## Oryza sativa Os02g0257300 – Protein THYLAKOID RHODANESE-LIKE, chloroplastic

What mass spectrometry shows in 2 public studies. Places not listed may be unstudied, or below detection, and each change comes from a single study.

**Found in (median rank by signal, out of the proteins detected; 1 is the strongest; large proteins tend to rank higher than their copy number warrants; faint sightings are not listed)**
• seedling  no. 550 of 4200 (1 study)
• shoot (Oryza sativa with Rhizoctonia solani)  no. 1400 of 4300 (1 study)
• shoot  no. 1500 of 4300 (1 study)

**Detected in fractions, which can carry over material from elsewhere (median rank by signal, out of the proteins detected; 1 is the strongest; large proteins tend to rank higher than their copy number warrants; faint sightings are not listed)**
• shoot, extracellular vesicles (Oryza sativa with Rhizoctonia solani)  no. 460 of 3300 (1 study)
• shoot, extracellular vesicles  no. 910 of 3900 (1 study)